Title: TRIM59 (Tripartite motif-containing protein 59) in Homo sapiens

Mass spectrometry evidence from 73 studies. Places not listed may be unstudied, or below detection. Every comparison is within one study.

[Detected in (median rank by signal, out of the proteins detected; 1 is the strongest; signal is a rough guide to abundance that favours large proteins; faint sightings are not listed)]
* Panc-1 cells  rank 2700 of 6600 (2 studies, 280 to 5100)
* COR-L24 cells  rank 3500 of 8500 (1 study)
* OV81.2 cells  rank 3200 of 7200 (1 study)
* A549 cells (Homo sapiens with Influenza B virus)  rank 2800 of 5300 (1 study)
* CD4+ T cells  rank 3400 of 7700 (1 study)
* SU.86.86 cells  rank 3500 of 7900 (1 study)
* U937 cells  rank 3700 of 7300 (1 study)
* PEO1 cells  rank 3400 of 6300 (1 study)
* 22Rv1 cells  rank 3000 of 4700 (2 studies, 2400 to 3600)
* cancer-associated fibroblasts  rank 3500 of 6400 (1 study)
* AML cells  rank 3400 of 5700 (1 study)
* foreskin fibroblasts  rank 3800 of 7200 (1 study)
* pluripotent stem cells  rank 3500 of 5600 (1 study)
* RCC4 cells  rank 3800 of 6300 (1 study)
* THP-1 cells  rank 3800 of 6100 (3 studies, 3700 to 3800)
* germinal vesicle oocytes  rank 3800 of 6000 (1 study)
* Panc 10.05 cells  rank 3600 of 5500 (1 study)
* embryoid bodies  rank 4100 of 7200 (1 study)
* 1BR3-hTERT cells  rank 4200 of 7400 (1 study)
* embryonic stem cells  rank 4400 of 8000 (2 studies, 4300 to 4400)
* DU145 cells  rank 3900 of 6200 (2 studies, 3600 to 4200)
* endothelial colony forming cells  rank 4500 of 8300 (1 study)
* LNCaP cells  rank 4000 of 6000 (1 study)
* OVCAR-8 cells  rank 4200 of 6600 (1 study)
* prostate cancer cells  rank 5100 of 9600 (1 study)
* A549 cells (Homo sapiens with Influenza A virus)  rank 4900 of 8600 (1 study)
* MCF7 and T47D cells  rank 4700 of 7400 (1 study)
* fibroblasts  rank 4800 of 7600 (1 study)
* OV231 cells  rank 4700 of 7200 (1 study)
* A549 cells  rank 5000 of 8200 (2 studies, 4700 to 5400)
* SaOS-2 cells  rank 4700 of 7000 (1 study)
* OVCAR-3 cells  rank 5300 of 8700 (2 studies, 3800 to 6800)
* hTERT RPE-1 cells  rank 5000 of 7800 (2 studies, 4400 to 5600)
* K562 cells  rank 4800 of 6900 (5 studies, 4100 to 5100)
* HT-29 cells  rank 5000 of 7500 (1 study)
* MCF7 cells  rank 4900 of 7300 (2 studies, 4500 to 5400)
* HCT116 cells  rank 5100 of 7800 (1 study)
* Calu-3 cells (Homo sapiens with Severe acute respiratory syndrome coronavirus 2)  rank 5200 of 7400 (1 study)
* U2OS cells  rank 5400 of 8000 (1 study)
* LS180 cells  rank 6300 of 11000 (1 study)
* iPSC-derived macrophages  rank 5900 of 9100 (1 study)

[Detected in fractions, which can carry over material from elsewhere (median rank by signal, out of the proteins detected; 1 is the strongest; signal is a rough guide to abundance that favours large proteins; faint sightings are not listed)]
* HEK293T cells, REEP5-positive ER membrane vesicles  rank 860 of 3700 (1 study)

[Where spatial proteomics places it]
* endoplasmic reticulum  MRC-5 cells, HEK293 cells, A549 cells
* cytoplasm (UniProt gives endoplasmic reticulum)  MRC-5 cells

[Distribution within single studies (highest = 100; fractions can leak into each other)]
* COR-L24 cells 100, SU.86.86 cells 84, KYSE-270 cells 23
* fractions of HEK293T cells: REEP5-positive ER membrane vesicles 100, microsomes 13, whole 4

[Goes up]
* 22Rv1 prostate cancer cells vs benign RWPE-1 cells, both in MEM — human 22Rv1 prostate cancer cells vs human RWPE-1 benign prostate epithelial cells — 2.2-fold (n=3)
* chronic heat stress 39 °C for 1 day vs 37 °C, wild type — human HEK293T cells — 1.7-fold (n=3)
* narciclasine (24 h) vs DMSO — human HMC3 microglial cells — 2-fold (n=3)
* Torin2 (24 h) vs DMSO — human HMC3 microglial cells — 2-fold (n=3)
* 15 h (M/early G1) vs 0 h after release from palbociclib arrest — human hTERT-RPE-1 cells synchronised with palbociclib — 1.4-fold (n=2)
* passage 0 vs day 17 of differentiation — human induced pluripotent stem cells differentiated into keratinocytes in culture — 1.6-fold (n=5)
* day 7 of differentiation vs day 0 iPSCs — human Ff-I01 iPSCs differentiated into hepatocyte-like cells in 2D culture — 1.4-fold (n=3)
* day 9 of differentiation vs day 0 iPSCs — human Ff-I01 iPSCs differentiated into hepatocyte-like cells in 2D culture — 1.5-fold (n=3)
* ATP6V1E1 knockdown vs non-targeting control — lysosomes isolated by Lyso-IP from human K562 CRISPRi cells (total lysosomal extract) — 2-fold (n=3)
* CL1-5 cell line vs CL1-0 cell line — membrane proteins from human lung adenocarcinoma cell lines — 2.7-fold (n=3)
* PC3 prostate cancer cells vs benign RWPE-1 cells, both in MEM — human PC3 prostate cancer cells vs human RWPE-1 benign prostate epithelial cells — 1.9-fold (n=3)
* 2% DMSO vs N2B27 medium without DMSO — human naive pluripotent stem cells differentiated in 2D culture toward trophectoderm — 2.1-fold
* DON vs untreated — human U1 promonocytic cells latently infected with HIV-1 — 1.3-fold (n=3)
* DON plus prostratin vs untreated — human U1 promonocytic cells latently infected with HIV-1 — 1.3-fold (n=3)
* DON vs untreated — human U937 promonocytic cells — 1.6-fold (n=3)
* DON plus prostratin vs untreated — human U937 promonocytic cells — 1.7-fold (n=3)

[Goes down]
* 6 Gy irradiation (48 h) vs untreated, in PBRM1 knockout cells — human 1BR3-hTERT immortalized fibroblasts — 1.6-fold (n=2)
* PeS-9 (4 µM, 48 h) vs DMSO vehicle — human 22Rv1 prostate cancer cells — 2.1-fold (n=3)
* bleomycin (60 ug/mL, 72 h) vs DMSO control — human A549 lung adenocarcinoma cells — 1.8-fold (n=5)
* BRG1 knockout after 8 months vs early time point — human HCT116 colorectal cancer cells — 1.6-fold (n=2)
* induced hepatocytes vs iPSCs, both control — induced hepatocytes differentiated from human iPSCs in culture vs human induced pluripotent stem cells — quantified only in iPSC control (n=5)
* Ngn2-induced neurons (18 days) vs hiPSCs — human hiPSC-derived Ngn2-induced neurons vs human hiPSCs — 3.3-fold (n=2)
* day 7 of neuronal induction vs undifferentiated iPSCs — human iPSC-derived cells carrying doxycycline-inducible NGN2, cultured feeder-free — 5.9-fold (n=3)
* day 14 of neuronal induction vs undifferentiated iPSCs — human iPSC-derived cells carrying doxycycline-inducible NGN2, cultured feeder-free — 5.6-fold (n=3)
* day 17 of differentiation vs day 0 — human induced pluripotent stem cells differentiated into keratinocytes in culture — 3-fold (n=5)
* day 5 vs day 0 of doxycycline-induced NGN3 differentiation — human NGN3-inducible iPSC-derived neurons (NGN3m line) differentiated in culture — 2-fold (n=3)
* day 5 vs day 3 of doxycycline-induced NGN3 differentiation — human NGN3-inducible iPSC-derived neurons (NGN3m line) differentiated in culture — 1.6-fold (n=3)
* day 13 of differentiation vs day 0 iPSCs — human Ff-I01 iPSCs differentiated into hepatocyte-like cells in 2D culture — 1.3-fold (n=3)
* day 21 of differentiation vs day 0 iPSCs — human Ff-I01 iPSCs differentiated into hepatocyte-like cells in 2D culture — 2-fold (n=3)
* differentiation day 4 (96 h) vs proliferating myoblasts (day -1) — immortalized human KM155C25 skeletal muscle satellite cells — 1.3-fold (n=3)
* long-term estrogen-deprived (LTED) vs parental, both serum-starved and unstimulated — human MCF7 breast cancer cells — 2.9-fold (n=3)
* tamoxifen-resistant (TAMR) vs parental, both serum-starved and unstimulated — human MCF7 breast cancer cells — 1.7-fold (n=3)
* long-term estrogen-deprived (LTED) cells in their own estrogen-free medium vs parental cells in normal medium — human MCF7 breast cancer cells — 1.9-fold (n=3)
* WEHI-092 (6 h) vs DMSO — human MDA-MB-231 breast cancer cells — 1.6-fold (n=5)
* radioresistant vs parental (radiosensitive) — human MDA-MB-231 triple-negative breast cancer cells — 2.3-fold (n=3)
* day 18 vs day 0 of neuronal induction, 2D culture — human ReNcell neural stem cells differentiated into neurons — 1.6-fold (n=2)

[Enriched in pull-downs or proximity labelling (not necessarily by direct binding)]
* TurboID-TMEM120A vs TurboID-NES — streptavidin pull-downs from ER membrane fractions of human HEK293T cells treated with oleic acid — 12-fold (n=3)
* AS25 monobody pull-down vs HA4 Y87A control monobody pull-down — streptavidin pull-downs with biotinylated monobodies from human K562 cell lysate — 9.4-fold (n=3)

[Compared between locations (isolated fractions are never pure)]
* nucleus vs cytosol — human neural stem cells — 1.8-fold higher (n=4)